CD180 antigen (CD180) in Homo sapiens

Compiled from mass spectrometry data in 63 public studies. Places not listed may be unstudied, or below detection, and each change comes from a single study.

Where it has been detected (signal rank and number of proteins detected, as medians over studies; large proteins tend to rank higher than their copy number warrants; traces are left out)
microglia [no. 890 of 7200 (1 study)]
iPSC-derived microglia [no. 1200 of 4800 (4 studies, 330 to 2400)]
monocytes (Homo sapiens with Zika virus) [no. 1100 of 2800 (1 study)]
iPSC-derived macrophages [no. 1500 of 5300 (3 studies, 1000 to 2100)]
OCI-AML5 cells [no. 1700 of 5900 (1 study)]
JeKo-1 cells [no. 1800 of 5500 (1 study)]
tonsil [no. 1800 of 5000 (1 study)]
mature monocyte-derived dendritic cells (Homo sapiens with human herpesvirus 1) [no. 1600 of 3800 (1 study)]
EOL-1 cells [no. 2000 of 5900 (1 study)]
acute myeloid leukemia cells [no. 1700 of 4300 (1 study)]
intermediate monocytes [no. 1700 of 4100 (1 study)]
monocyte-derived mature dendritic cells (Homo sapiens with Human alphaherpesvirus 2) [no. 1700 of 3900 (1 study)]
PL-21 cells [no. 2100 of 5700 (1 study)]
macrophages [no. 1700 of 3900 (1 study)]
monocyte-derived mature dendritic cells [no. 1700 of 3900 (1 study)]
peripheral blood leukemia cells [no. 2100 of 5600 (3 studies, 1800 to 2700)]
mature monocyte-derived dendritic cells (Homo sapiens with human herpesvirus 2) [no. 1700 of 3800 (1 study)]
monocyte-derived macrophages [no. 2000 of 5000 (6 studies, 250 to 4100)]
monocyte-derived mature dendritic cells (Homo sapiens with Human alphaherpesvirus 1) [no. 1800 of 3900 (1 study)]
circulating osteoprogenitor cells [no. 1500 of 2900 (1 study)]
mature monocyte-derived dendritic cells [no. 1800 of 3800 (1 study)]
MV4-11 cells [no. 2400 of 6300 (6 studies, 1700 to 3500)]
monocytes [no. 1800 of 3400 (2 studies, 1100 to 2400)]
bronchoalveolar lavage fluid [no. 2200 of 4600 (1 study)]
OCI-AML2 cells [no. 2500 of 6100 (1 study)]
bone marrow [no. 2300 of 3800 (2 studies, 910 to 3600)]
peripheral blood AML blasts [no. 2700 of 5500 (1 study)]
AML blasts [no. 2800 of 5800 (2 studies, 1500 to 4100)]
MOLM-13 cells [no. 3300 of 7600 (2 studies, 2200 to 4300)]
OCI-Ly1 cells [no. 3400 of 7900 (1 study)]
MM1 cells [no. 3000 of 5900 (1 study)]
peripheral blood mononuclear cells [no. 3400 of 6300 (2 studies, 2800 to 3900)]
THP-1 cells [no. 3400 of 6100 (1 study)]
SUM159PT cells [no. 3300 of 5500 (1 study)]
pancreatic tumor [no. 4300 of 8200 (2 studies, 3500 to 5200)]
SIG-M5 cells [no. 3700 of 5800 (1 study)]
pleura [no. 3700 of 5500 (1 study)]
bone marrow plasma cells [no. 3900 of 5900 (1 study)]
RS4;11 cells [no. 3900 of 5800 (1 study)]
leukemic stem/progenitor cells [no. 4700 of 7800 (1 study)]
U1 cells (Homo sapiens with Human immunodeficiency virus 1) [no. 4300 of 6400 (1 study)]
synovial membrane [no. 4500 of 7000 (1 study)]
hepatic stellate cells [no. 4500 of 6400 (1 study)]
thoracic aorta [no. 4700 of 6800 (1 study)]
lung [no. 6300 of 9800 (2 studies, 5700 to 6900)]

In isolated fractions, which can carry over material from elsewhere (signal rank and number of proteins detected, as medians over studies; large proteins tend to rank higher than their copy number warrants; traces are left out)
B cells, cell surface [no. 16 of 380 (1 study)]
B cells, cell surface (Homo sapiens with Human gammaherpesvirus 4) [no. 23 of 410 (1 study)]
P493-6 cells, membranes [no. 480 of 2700 (1 study)]

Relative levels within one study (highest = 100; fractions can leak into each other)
OCI-AML5 cells 100, MV4-11 cells 84, EOL-1 cells 74, PL-21 cells 69, down to OCI-AML3 cells 10
Kasumi-10 cells 100, P30-OHKUBO cells 71, COG-LL-355h cells 67, COG-LL-394h cells 63, down to Jurkat cells 3

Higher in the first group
TGS1 knockdown vs control shRNA [human acute myeloid leukaemia cells]: quantified only in TGS1 knockdown (n=3)
hESC-macrophage engraftment vs no macrophages, day 3 [engineered cardiac microtissues from human embryonic stem cell-derived cardiomyocytes and fibroblasts]: quantified only in Macrophage day 3 (n=7)
wild-type COX4I1 cDNA vs empty vector [mitochondria isolated from COX4I1-knockout human MOLM-13 leukemia cells]: 1.6x (n=3)
M2a (M-CSF, then IL-4 and IL-13) vs M1 (GM-CSF, then LPS and IFN-γ) [primary human monocyte-derived macrophages differentiated in vitro from blood CD14+ monocytes]: 3.7x (n=4)
M2c (M-CSF, then IL-10) vs M1 (GM-CSF, then LPS and IFN-γ) [primary human monocyte-derived macrophages differentiated in vitro from blood CD14+ monocytes]: 3x (n=4)

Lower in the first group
LPS (24 h) vs untreated [differentiated polarized monolayers of human ARPE-19 cells]: 3x (n=3)
EBV infection (2 days) vs uninfected [primary B cells isolated from human peripheral blood and cultured]: 1.9x (n=3)
EBV infection (4 days) vs uninfected [primary B cells isolated from human peripheral blood and cultured]: 4.9x (n=3)
EBV infection (7 days) vs uninfected [primary B cells isolated from human peripheral blood and cultured]: 5.7x (n=3)
EBV infection (14 days) vs uninfected [primary B cells isolated from human peripheral blood and cultured]: 5.5x (n=3)
EBV infection (28 days) vs uninfected [primary B cells isolated from human peripheral blood and cultured]: 7.6x (n=3)
CTL019 CAR-T cells (3 days) vs no CAR-T cells, non-targeting control [human JeKo-1 mantle cell lymphoma cells with CRISPR activation]: 1.6x (n=3)
M1 macrophages vs monocytes [monocyte-derived myeloid cells from healthy human blood donors vs monocytes from healthy human blood donors]: 12x (n=3)
100 nM crenolanib vs DMSO control [extracellular vesicles secreted by human MOLM-14 acute myeloid leukemia cells]: 1.6x (n=3)
10 nM crenolanib plus 50 nM HPI-1 vs DMSO control [extracellular vesicles secreted by human MOLM-14 acute myeloid leukemia cells]: 1.4x (n=3)
interferon gamma (M1 polarisation) vs M-CSF-only control [surface proteins of human monocyte-derived macrophages differentiated in culture from CD14+ blood monocytes]: 2.3x (n=2)
M1 polarization (LPS + IFN-gamma) vs M2 polarization (IL-4 + IL-13) [in vitro polarized macrophages derived from blood monocytes of healthy donors]: 5.1x (n=3)
EZH2 inhibitor vs DMSO [human OCI-Ly7 diffuse large B cell lymphoma cells]: 1.8x (n=4)

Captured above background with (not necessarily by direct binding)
StcE E447D pull-down vs unenriched lysate [StcE E447D mucin pull-downs from human SK-BR-3 breast cancer cell lysate vs human SK-BR-3 breast cancer cell lysate]: 330x (n=3)